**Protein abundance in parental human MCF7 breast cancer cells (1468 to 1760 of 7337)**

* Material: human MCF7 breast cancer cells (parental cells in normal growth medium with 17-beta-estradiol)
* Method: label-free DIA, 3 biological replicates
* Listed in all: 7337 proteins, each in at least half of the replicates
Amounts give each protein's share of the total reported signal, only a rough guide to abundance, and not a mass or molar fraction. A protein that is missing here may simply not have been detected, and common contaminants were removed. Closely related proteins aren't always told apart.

1468. BAIAP2 BAR/IMD domain-containing adapter protein 2 [Q9UQB8]	100 ppm
1469. SGPL1 Sphingosine-1-phosphate lyase 1 [O95470]	99 ppm
1470. UBTF Nucleolar transcription factor 1 [P17480]	99 ppm
1471. TIGAR Fructose-2,6-bisphosphatase TIGAR [Q9NQ88]	99 ppm
1472. GMPPB Mannose-1-phosphate guanylyltransferase catalytic subunit beta [Q9Y5P6]	99 ppm
1473. VPS26A Vacuolar protein sorting-associated protein 26A [O75436]	99 ppm
1474. SNRNP40 U5 small nuclear ribonucleoprotein 40 kDa protein [Q96DI7]	99 ppm
1475. ARF1 ADP-ribosylation factor 1 [P84077]	99 ppm
1476. PCYT2 Ethanolamine-phosphate cytidylyltransferase [Q99447]	99 ppm
1477. BRI3BP BRI3-binding protein [Q8WY22]	99 ppm
1478. KDM3B Lysine-specific demethylase 3B [Q7LBC6]	99 ppm
1479. LSM8 U6 snRNA-associated Sm-like protein LSm8 [O95777]	99 ppm
1480. RAB6A Ras-related protein Rab-6A [P20340]	99 ppm
1481. RPP30 Ribonuclease P protein subunit p30 [P78346]	99 ppm
1482. CZIB CXXC motif containing zinc binding protein [Q9NWV4]	99 ppm
1483. ATP6V0D1 V-type proton ATPase subunit d 1 [P61421]	99 ppm
1484. NUCB1 Nucleobindin-1 [Q02818]	99 ppm
1485. PPCS Phosphopantothenate--cysteine ligase [Q9HAB8]	99 ppm
1486. SEH1L Nucleoporin SEH1 [Q96EE3]	99 ppm
1487. NBN Nibrin [O60934]	99 ppm
1488. PPIL1 Peptidyl-prolyl cis-trans isomerase-like 1 [Q9Y3C6]	98 ppm
1489. CHMP4A Charged multivesicular body protein 4a [Q9BY43]	98 ppm
1490. HDHD5 Haloacid dehalogenase-like hydrolase domain-containing 5 [Q9BXW7]	98 ppm
1491. GATA3 Trans-acting T-cell-specific transcription factor GATA-3 [P23771]	98 ppm
1492. KIF11 Kinesin-like protein KIF11 [P52732]	98 ppm
1493. PRPF4 U4/U6 small nuclear ribonucleoprotein Prp4 [O43172]	98 ppm
1494. SCIN Scinderin [Q9Y6U3]	98 ppm
1495. RAVER1 Ribonucleoprotein PTB-binding 1 [Q8IY67]	98 ppm
1496. AHCYL1 S-adenosylhomocysteine hydrolase-like protein 1 [O43865]	98 ppm
1497. EIF2B3 Translation initiation factor eIF2B subunit gamma [Q9NR50]	98 ppm
1498. NHLRC2 NHL repeat-containing protein 2 [Q8NBF2]	98 ppm
1499. PGM3 Phosphoacetylglucosamine mutase [O95394]	98 ppm
1500. CA2 Carbonic anhydrase 2 [P00918]	98 ppm
1501. FLYWCH2 FLYWCH family member 2 [Q96CP2]	98 ppm
1502. EIF4A2 Eukaryotic initiation factor 4A-II [Q14240]	97 ppm
1503. ARFGAP1 ADP-ribosylation factor GTPase-activating protein 1 [Q8N6T3]	97 ppm
1504. NDUFS5 NADH dehydrogenase [ubiquinone] iron-sulfur protein 5 [O43920]	97 ppm
1505. CD2BP2 CD2 antigen cytoplasmic tail-binding protein 2 [O95400]	97 ppm
1506. SUPT6H Transcription elongation factor SPT6 [Q7KZ85]	97 ppm
1507. OGA Protein O-GlcNAcase [O60502]	97 ppm
1508. CPNE1 Copine-1 [Q99829]	97 ppm
1509. PDLIM7 PDZ and LIM domain protein 7 [Q9NR12]	97 ppm
1510. MRPL9 Large ribosomal subunit protein bL9m [Q9BYD2]	97 ppm
1511. PHPT1 14 kDa phosphohistidine phosphatase [Q9NRX4]	97 ppm
1512. KTN1 Kinectin [Q86UP2]	97 ppm
1513. IDH3B Isocitrate dehydrogenase [NAD] subunit beta, mitochondrial [O43837]	97 ppm
1514. CAT Catalase [P04040]	97 ppm
1515. MRPS5 Small ribosomal subunit protein uS5m [P82675]	96 ppm
1516. ACIN1 Apoptotic chromatin condensation inducer in the nucleus [Q9UKV3]	96 ppm
1517. SOD1 Superoxide dismutase [Cu-Zn] [P00441]	96 ppm
1518. USO1 General vesicular transport factor p115 [O60763]	96 ppm
1519. MRPL13 Large ribosomal subunit protein uL13m [Q9BYD1]	96 ppm
1520. HTATIP2 Protein HTATIP2 [Q9BUP3]	96 ppm
1521. NDUFB3 NADH dehydrogenase [ubiquinone] 1 beta subcomplex subunit 3 [O43676]	96 ppm
1522. EPS15L1 Epidermal growth factor receptor substrate 15-like 1 [Q9UBC2]	96 ppm
1523. GMDS GDP-mannose 4,6 dehydratase [O60547]	96 ppm
1524. LUC7L Putative RNA-binding protein Luc7-like 1 [Q9NQ29]	96 ppm
1525. MRPS9 Small ribosomal subunit protein uS9m [P82933]	96 ppm
1526. DDX20 Probable ATP-dependent RNA helicase DDX20 [Q9UHI6]	96 ppm
1527. XRCC1 DNA repair protein XRCC1 [P18887]	96 ppm
1528. SLC25A13 Electrogenic aspartate/glutamate antiporter SLC25A13, mitochondrial [Q9UJS0]	95 ppm
1529. THOC2 THO complex subunit 2 [Q8NI27]	95 ppm
1530. GBA1 Lysosomal acid glucosylceramidase [P04062]	95 ppm
1531. PPP6R3 Serine/threonine-protein phosphatase 6 regulatory subunit 3 [Q5H9R7]	95 ppm
1532. PPP4C Serine/threonine-protein phosphatase 4 catalytic subunit [P60510]	95 ppm
1533. UBN1 Ubinuclein-1 [Q9NPG3]	95 ppm
1534. WDR18 WD repeat-containing protein 18 [Q9BV38]	95 ppm
1535. PPIL3 Peptidyl-prolyl cis-trans isomerase-like 3 [Q9H2H8]	95 ppm
1536. PHF5A PHD finger-like domain-containing protein 5A [Q7RTV0]	95 ppm
1537. XRN2 5'-3' exoribonuclease 2 [Q9H0D6]	95 ppm
1538. CRK Adapter molecule crk [P46108]	94 ppm
1539. ACO1 Cytoplasmic aconitate hydratase [P21399]	94 ppm
1540. MRPL45 Large ribosomal subunit protein mL45 [Q9BRJ2]	94 ppm
1541. RMDN3 Regulator of microtubule dynamics protein 3 [Q96TC7]	94 ppm
1542. RNF216 E3 ubiquitin-protein ligase RNF216 [Q9NWF9]	94 ppm
1543. NOC2L Nucleolar complex protein 2 homolog [Q9Y3T9]	94 ppm
1544. MLEC Malectin [Q14165]	94 ppm
1545. RAB2A Ras-related protein Rab-2A [P61019]	94 ppm
1546. PTCD3 Small ribosomal subunit protein mS39 [Q96EY7]	94 ppm
1547. NUBP2 Cytosolic Fe-S cluster assembly factor NUBP2 [Q9Y5Y2]	94 ppm
1548. LSS Lanosterol synthase [P48449]	94 ppm
1549. SEC13 Protein SEC13 homolog [P55735]	94 ppm
1550. RPRD1B Regulation of nuclear pre-mRNA domain-containing protein 1B [Q9NQG5]	93 ppm
1551. MRPS16 Small ribosomal subunit protein bS16m [Q9Y3D3]	93 ppm
1552. COG7 Conserved oligomeric Golgi complex subunit 7 [P83436]	93 ppm
1553. ALKBH4 Alpha-ketoglutarate-dependent dioxygenase alkB homolog 4 [Q9NXW9]	93 ppm
1554. CPSF3 Cleavage and polyadenylation specificity factor subunit 3 [Q9UKF6]	93 ppm
1555. TKFC Triokinase/FMN cyclase [Q3LXA3]	93 ppm
1556. PYM1 Partner of Y14 and mago [Q9BRP8]	93 ppm
1557. MRPL11 Large ribosomal subunit protein uL11m [Q9Y3B7]	93 ppm
1558. SPTLC2 Serine palmitoyltransferase 2 [O15270]	93 ppm
1559. PTBP3 Polypyrimidine tract-binding protein 3 [O95758]	93 ppm
1560. RBM28 RNA-binding protein 28 [Q9NW13]	92 ppm
1561. INPP5F Phosphatidylinositide phosphatase SAC2 [Q9Y2H2]	92 ppm
1562. UBL5 Ubiquitin-like protein 5 [Q9BZL1]	92 ppm
1563. COLGALT1 Procollagen galactosyltransferase 1 [Q8NBJ5]	92 ppm
1564. LYAR Cell growth-regulating nucleolar protein [Q9NX58]	92 ppm
1565. MSTO1 Protein misato homolog 1 [Q9BUK6]	92 ppm
1566. EXOSC2 Exosome complex component RRP4 [Q13868]	92 ppm
1567. SMC4 Structural maintenance of chromosomes protein 4 [Q9NTJ3]	92 ppm
1568. MRPL49 Large ribosomal subunit protein mL49 [Q13405]	92 ppm
1569. PYGB Glycogen phosphorylase, brain form [P11216]	92 ppm
1570. UBA5 Ubiquitin-like modifier-activating enzyme 5 [Q9GZZ9]	92 ppm
1571. UNC45A Protein unc-45 homolog A [Q9H3U1]	92 ppm
1572. SCO1 Protein SCO1 homolog, mitochondrial [O75880]	92 ppm
1573. CFL2 Cofilin-2 [Q9Y281]	92 ppm
1574. MSI2 RNA-binding protein Musashi homolog 2 [Q96DH6]	92 ppm
1575. RNF114 E3 ubiquitin-protein ligase RNF114 [Q9Y508]	91 ppm
1576. MRPS25 Small ribosomal subunit protein mS25 [P82663]	91 ppm
1577. HSDL2 Hydroxysteroid dehydrogenase-like protein 2 [Q6YN16]	91 ppm
1578. DRAP1 Dr1-associated corepressor [Q14919]	91 ppm
1579. SCCPDH Saccharopine dehydrogenase-like oxidoreductase [Q8NBX0]	91 ppm
1580. RHOC Rho-related GTP-binding protein RhoC [P08134]	91 ppm
1581. WDR5 WD repeat-containing protein 5 [P61964]	91 ppm
1582. UBQLN1 Ubiquilin-1 [Q9UMX0]	91 ppm
1583. PCLAF PCNA-associated factor [Q15004]	91 ppm
1584. EPPK1 Epiplakin [P58107]	91 ppm
1585. ZC3H11A Zinc finger CCCH domain-containing protein 11A [O75152]	91 ppm
1586. PRMT6 Protein arginine N-methyltransferase 6 [Q96LA8]	91 ppm
1587. RTN3 Reticulon-3 [O95197]	91 ppm
1588. NOP9 Nucleolar protein 9 [Q86U38]	91 ppm
1589. FXR1 RNA-binding protein FXR1 [P51114]	91 ppm
1590. EIF2B4 Translation initiation factor eIF2B subunit delta [Q9UI10]	91 ppm
1591. SLC35B2 Adenosine 3'-phospho 5'-phosphosulfate transporter 1 [Q8TB61]	91 ppm
1592. TBCE Tubulin-specific chaperone E [Q15813]	91 ppm
1593. TMEM205 Transmembrane protein 205 [Q6UW68]	91 ppm
1594. P4HA1 Prolyl 4-hydroxylase subunit alpha-1 [P13674]	91 ppm
1595. RFC2 Replication factor C subunit 2 [P35250]	91 ppm
1596. TMX3 Protein disulfide-isomerase TMX3 [Q96JJ7]	91 ppm
1597. ARL2 ADP-ribosylation factor-like protein 2 [P36404]	91 ppm
1598. TSR1 Pre-rRNA-processing protein TSR1 homolog [Q2NL82]	91 ppm
1599. NCDN Neurochondrin [Q9UBB6]	91 ppm
1600. RSU1 Ras suppressor protein 1 [Q15404]	90 ppm
1601. MRPL53 Large ribosomal subunit protein mL53 [Q96EL3]	90 ppm
1602. RAP1A Ras-related protein Rap-1A [P62834]	90 ppm
1603. GIGYF2 GRB10-interacting GYF protein 2 [Q6Y7W6]	90 ppm
1604. UBE3B Ubiquitin-protein ligase E3B [Q7Z3V4]	90 ppm
1605. IST1 IST1 homolog [P53990]	90 ppm
1606. PCCB Propionyl-CoA carboxylase beta chain, mitochondrial [P05166]	90 ppm
1607. MYCBP c-Myc-binding protein [Q99417]	90 ppm
1608. PRPS2 Ribose-phosphate pyrophosphokinase 2 [P11908]	90 ppm
1609. DCTN1 Dynactin subunit 1 [Q14203]	90 ppm
1610. ALDH1B1 Aldehyde dehydrogenase X, mitochondrial [P30837]	90 ppm
1611. SEC16A Protein transport protein Sec16A [O15027]	90 ppm
1612. RPL7L1 Ribosomal protein uL30-like [Q6DKI1]	90 ppm
1613. ATAD1 Outer mitochondrial transmembrane helix translocase [Q8NBU5]	89 ppm
1614. VPS4B Vacuolar protein sorting-associated protein 4B [O75351]	89 ppm
1615. NDUFS2 NADH dehydrogenase [ubiquinone] iron-sulfur protein 2, mitochondrial [O75306]	89 ppm
1616. PRRC2C Protein PRRC2C [Q9Y520]	89 ppm
1617. NUP214 Nuclear pore complex protein Nup214 [P35658]	89 ppm
1618. GAA Lysosomal alpha-glucosidase [P10253]	89 ppm
1619. PRRC1 Protein PRRC1 [Q96M27]	89 ppm
1620. BYSL Bystin [Q13895]	89 ppm
1621. ANXA3 Annexin A3 [P12429]	89 ppm
1622. NDUFS6 NADH dehydrogenase [ubiquinone] iron-sulfur protein 6, mitochondrial [O75380]	89 ppm
1623. CLPB Mitochondrial disaggregase [Q9H078]	89 ppm
1624. UFC1 Ubiquitin-fold modifier-conjugating enzyme 1 [Q9Y3C8]	89 ppm
1625. PAK4 Serine/threonine-protein kinase PAK 4 [O96013]	89 ppm
1626. STOM Stomatin [P27105]	88 ppm
1627. TTN Titin [Q8WZ42]	88 ppm
1628. HYPK Huntingtin-interacting protein K [Q9NX55]	88 ppm
1629. NNT NAD(P) transhydrogenase, mitochondrial [Q13423]	88 ppm
1630. RELA Transcription factor p65 [Q04206]	88 ppm
1631. TIAL1 Nucleolysin TIAR [Q01085]	88 ppm
1632. MRPL38 Large ribosomal subunit protein mL38 [Q96DV4]	88 ppm
1633. BAX Apoptosis regulator BAX [Q07812]	88 ppm
1634. HARS2 Histidine--tRNA ligase, mitochondrial [P49590]	88 ppm
1635. DYNC1LI1 Cytoplasmic dynein 1 light intermediate chain 1 [Q9Y6G9]	88 ppm
1636. PBK Lymphokine-activated killer T-cell-originated protein kinase [Q96KB5]	88 ppm
1637. TRAPPC2L Trafficking protein particle complex subunit 2-like protein [Q9UL33]	87 ppm
1638. CDC27 Cell division cycle protein 27 homolog [P30260]	87 ppm
1639. PRKCI Protein kinase C iota type [P41743]	87 ppm
1640. CTNND1 Catenin delta-1 [O60716]	87 ppm
1641. PPP1R7 Protein phosphatase 1 regulatory subunit 7 [Q15435]	87 ppm
1642. RBM12 RNA-binding protein 12 [Q9NTZ6]	87 ppm
1643. XPOT Exportin-T [O43592]	87 ppm
1644. DDAH1 N(G),N(G)-dimethylarginine dimethylaminohydrolase 1 [O94760]	87 ppm
1645. PURB Transcriptional regulator protein Pur-beta [Q96QR8]	87 ppm
1646. NDUFS3 NADH dehydrogenase [ubiquinone] iron-sulfur protein 3, mitochondrial [O75489]	87 ppm
1647. CEP131 Centrosomal protein of 131 kDa [Q9UPN4]	87 ppm
1648. PDZK1 Na(+)/H(+) exchange regulatory cofactor NHE-RF3 [Q5T2W1]	87 ppm
1649. AACS Acetoacetyl-CoA synthetase [Q86V21]	86 ppm
1650. POLR2C DNA-directed RNA polymerase II subunit RPB3 [P19387]	86 ppm
1651. ATP6V1B2 V-type proton ATPase subunit B, brain isoform [P21281]	86 ppm
1652. COPS5 COP9 signalosome complex subunit 5 [Q92905]	86 ppm
1653. SAMHD1 Deoxynucleoside triphosphate triphosphohydrolase SAMHD1 [Q9Y3Z3]	86 ppm
1654. PLPBP Pyridoxal phosphate homeostasis protein [O94903]	86 ppm
1655. EXOSC3 Exosome complex component RRP40 [Q9NQT5]	86 ppm
1656. NCLN BOS complex subunit NCLN [Q969V3]	86 ppm
1657. PDLIM1 PDZ and LIM domain protein 1 [O00151]	86 ppm
1658. PES1 Pescadillo homolog [O00541]	86 ppm
1659. ALDH5A1 Succinate-semialdehyde dehydrogenase, mitochondrial [P51649]	86 ppm
1660. AKT1S1 Proline-rich AKT1 substrate 1 [Q96B36]	85 ppm
1661. HMOX2 Heme oxygenase 2 [P30519]	85 ppm
1662. ATP5MK ATP synthase F(0) complex subunit k, mitochondrial [Q96IX5]	85 ppm
1663. FIP1L1 Pre-mRNA 3'-end-processing factor FIP1 [Q6UN15]	85 ppm
1664. ARFIP1 Arfaptin-1 [P53367]	85 ppm
1665. POLR3K DNA-directed RNA polymerase III subunit RPC10 [Q9Y2Y1]	85 ppm
1666. ZC3HAV1 Zinc finger CCCH-type antiviral protein 1 [Q7Z2W4]	85 ppm
1667. YME1L1 ATP-dependent zinc metalloprotease YME1L1 [Q96TA2]	85 ppm
1668. CTBP2 C-terminal-binding protein 2 [P56545]	85 ppm
1669. SUMO1 Small ubiquitin-related modifier 1 [P63165]	85 ppm
1670. POLR2A DNA-directed RNA polymerase II subunit RPB1 [P24928]	85 ppm
1671. MMS19 MMS19 nucleotide excision repair protein homolog [Q96T76]	85 ppm
1672. CASKIN2 Caskin-2 [Q8WXE0]	84 ppm
1673. THUMPD1 THUMP domain-containing protein 1 [Q9NXG2]	84 ppm
1674. DFFA DNA fragmentation factor subunit alpha [O00273]	84 ppm
1675. CRYZ Quinone oxidoreductase [Q08257]	84 ppm
1676. MOV10 Helicase MOV-10 [Q9HCE1]	84 ppm
1677. SCYL1 N-terminal kinase-like protein [Q96KG9]	84 ppm
1678. TXLNA Alpha-taxilin [P40222]	84 ppm
1679. PRKAR1B cAMP-dependent protein kinase type I-beta regulatory subunit [P31321]	84 ppm
1680. MTDH Protein LYRIC [Q86UE4]	84 ppm
1681. PPP5C Serine/threonine-protein phosphatase 5 [P53041]	84 ppm
1682. SLC25A12 Electrogenic aspartate/glutamate antiporter SLC25A12, mitochondrial [O75746]	84 ppm
1683. CTNNB1 Catenin beta-1 [P35222]	84 ppm
1684. MRPL39 Large ribosomal subunit protein mL39 [Q9NYK5]	84 ppm
1685. SELENOI Ethanolaminephosphotransferase 1 [Q9C0D9]	84 ppm
1686. CDC73 Parafibromin [Q6P1J9]	84 ppm
1687. EBP 3-beta-hydroxysteroid-Delta(8),Delta(7)-isomerase [Q15125]	84 ppm
1688. PTGES2 Prostaglandin E synthase 2 [Q9H7Z7]	84 ppm
1689. POLE3 DNA polymerase epsilon subunit 3 [Q9NRF9]	84 ppm
1690. NDUFB1 NADH dehydrogenase [ubiquinone] 1 beta subcomplex subunit 1 [O75438]	83 ppm
1691. SRC Proto-oncogene tyrosine-protein kinase Src [P12931]	83 ppm
1692. GSK3B Glycogen synthase kinase-3 beta [P49841]	83 ppm
1693. CISD2 CDGSH iron-sulfur domain-containing protein 2 [Q8N5K1]	83 ppm
1694. RBX1 E3 ubiquitin-protein ligase RBX1 [P62877]	83 ppm
1695. RANBP2 E3 SUMO-protein ligase RanBP2 [P49792]	83 ppm
1696. MRPS18B Small ribosomal subunit protein mS40 [Q9Y676]	83 ppm
1697. S100A9 Protein S100-A9 [P06702]	83 ppm
1698. AAMP Angio-associated migratory cell protein [Q13685]	83 ppm
1699. TIA1 Cytotoxic granule associated RNA binding protein TIA1 [P31483]	83 ppm
1700. NIBAN2 Protein Niban 2 [Q96TA1]	83 ppm
1701. SCFD1 Sec1 family domain-containing protein 1 [Q8WVM8]	83 ppm
1702. NOL3 Nucleolar protein 3 [O60936]	83 ppm
1703. TPBG Trophoblast glycoprotein [Q13641]	82 ppm
1704. ARMH3 Armadillo-like helical domain-containing protein 3 [Q5T2E6]	82 ppm
1705. MRPL21 Large ribosomal subunit protein bL21m [Q7Z2W9]	82 ppm
1706. NDUFAB1 Acyl carrier protein, mitochondrial [O14561]	82 ppm
1707. DUSP23 Dual specificity protein phosphatase 23 [Q9BVJ7]	82 ppm
1708. PGM2 Phosphopentomutase [Q96G03]	82 ppm
1709. CEP44 Centrosomal protein of 44 kDa [Q9C0F1]	82 ppm
1710. PAAF1 Proteasomal ATPase-associated factor 1 [Q9BRP4]	82 ppm
1711. PDS5A Sister chromatid cohesion protein PDS5 homolog A [Q29RF7]	82 ppm
1712. NUP107 Nuclear pore complex protein Nup107 [P57740]	82 ppm
1713. CYFIP1 Cytoplasmic FMR1-interacting protein 1 [Q7L576]	82 ppm
1714. UQCRFS1 Cytochrome b-c1 complex subunit Rieske, mitochondrial [P47985]	82 ppm
1715. EMC4 ER membrane protein complex subunit 4 [Q5J8M3]	81 ppm
1716. PAPSS1 Bifunctional 3'-phosphoadenosine 5'-phosphosulfate synthase 1 [O43252]	81 ppm
1717. ATP6V1C1 V-type proton ATPase subunit C 1 [P21283]	81 ppm
1718. NUP88 Nuclear pore complex protein Nup88 [Q99567]	81 ppm
1719. RABL6 Rab-like protein 6 [Q3YEC7]	81 ppm
1720. AGK Acylglycerol kinase, mitochondrial [Q53H12]	81 ppm
1721. SNX6 Sorting nexin-6 [Q9UNH7]	81 ppm
1722. PGRMC2 Membrane-associated progesterone receptor component 2 [O15173]	81 ppm
1723. TOP2B DNA topoisomerase 2-beta [Q02880]	81 ppm
1724. SNAP29 Synaptosomal-associated protein 29 [O95721]	81 ppm
1725. CORO1A Coronin-1A [P31146]	81 ppm
1726. STXBP3 Syntaxin-binding protein 3 [O00186]	81 ppm
1727. PRPF18 Pre-mRNA-splicing factor 18 [Q99633]	81 ppm
1728. POLR1G DNA-directed RNA polymerase I subunit RPA34 [O15446]	81 ppm
1729. PIP4K2C Phosphatidylinositol 5-phosphate 4-kinase type-2 gamma [Q8TBX8]	81 ppm
1730. NUP50 Nuclear pore complex protein Nup50 [Q9UKX7]	81 ppm
1731. GCSH Glycine cleavage system H protein, mitochondrial [P23434]	81 ppm
1732. BCAS2 Pre-mRNA-splicing factor SPF27 [O75934]	81 ppm
1733. MRPL37 Large ribosomal subunit protein mL37 [Q9BZE1]	80 ppm
1734. CIAO2B Cytosolic iron-sulfur assembly component 2B [Q9Y3D0]	80 ppm
1735. HEBP1 Heme-binding protein 1 [Q9NRV9]	80 ppm
1736. PIN1 Peptidyl-prolyl cis-trans isomerase NIMA-interacting 1 [Q13526]	80 ppm
1737. RBM17 Splicing factor 45 [Q96I25]	80 ppm
1738. CHERP Calcium homeostasis endoplasmic reticulum protein [Q8IWX8]	80 ppm
1739. PDS5B Sister chromatid cohesion protein PDS5 homolog B [Q9NTI5]	80 ppm
1740. GRWD1 Glutamate-rich WD repeat-containing protein 1 [Q9BQ67]	80 ppm
1741. DDX24 ATP-dependent RNA helicase DDX24 [Q9GZR7]	80 ppm
1742. CNOT1 CCR4-NOT transcription complex subunit 1 [A5YKK6]	80 ppm
1743. KRR1 KRR1 small subunit processome component homolog [Q13601]	80 ppm
1744. UCHL3 Ubiquitin carboxyl-terminal hydrolase isozyme L3 [P15374]	79 ppm
1745. SF3B5 Splicing factor 3B subunit 5 [Q9BWJ5]	79 ppm
1746. PPP1R14B Protein phosphatase 1 regulatory subunit 14B [Q96C90]	79 ppm
1747. NDUFA6 NADH dehydrogenase [ubiquinone] 1 alpha subcomplex subunit 6 [P56556]	79 ppm
1748. RBM10 RNA-binding protein 10 [P98175]	79 ppm
1749. MRFAP1 MORF4 family-associated protein 1 [Q9Y605]	79 ppm
1750. RRP15 RRP15-like protein [Q9Y3B9]	79 ppm
1751. ARPC1A Actin-related protein 2/3 complex subunit 1A [Q92747]	79 ppm
1752. CHD1L Chromodomain-helicase-DNA-binding protein 1-like [Q86WJ1]	79 ppm
1753. PLRG1 Pleiotropic regulator 1 [O43660]	79 ppm
1754. SYNGR2 Synaptogyrin-2 [O43760]	79 ppm
1755. YKT6 Synaptobrevin homolog YKT6 [O15498]	79 ppm
1756. HGH1 Protein HGH1 homolog [Q9BTY7]	78 ppm
1757. BAZ1B Tyrosine-protein kinase BAZ1B [Q9UIG0]	78 ppm
1758. ACOX1 Peroxisomal acyl-coenzyme A oxidase 1 [Q15067]	78 ppm
1759. HDDC2 5'-deoxynucleotidase HDDC2 [Q7Z4H3]	78 ppm
1760. RTN4 Reticulon-4 [Q9NQC3]	78 ppm